ubiJ – Ubiquinone biosynthesis accessory factor UbiJ in Escherichia coli

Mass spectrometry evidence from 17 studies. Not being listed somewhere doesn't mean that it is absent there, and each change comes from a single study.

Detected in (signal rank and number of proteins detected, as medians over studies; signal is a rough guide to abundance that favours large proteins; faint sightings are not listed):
- cultured cells (Escherichia coli with Escherichia phage hildybeyeler) [#560 of 2400 (1 study)]
- cultured cells [#1400 of 2400 (12 studies, middle half 1300 to 1600)]
- cultured cells (Escherichia coli with Escherichia virus T7) [#1500 of 2700 (1 study)]
- biofilm [#1700 of 2600 (1 study)]

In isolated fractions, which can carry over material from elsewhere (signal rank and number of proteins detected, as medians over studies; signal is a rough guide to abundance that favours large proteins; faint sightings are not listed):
- cultured cells, soluble high molecular weight fraction [#520 of 1800 (1 study)]

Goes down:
- recA deletion vs wild type, both treated with ciprofloxacin, in Escherichia coli clinical isolate FI14 cultures in LB medium: 1.6x (n=6)
- tolC ybjP double deletion vs wild type, stationary phase, in Escherichia coli BW25113 cells grown in Mueller Hinton broth, stationary phase: 1.6x (n=3)
- Resc4 expression vs natural metC expression, in soluble fraction of E. coli delta metC cells grown in minimal medium to stationary phase: 1.7x (n=3)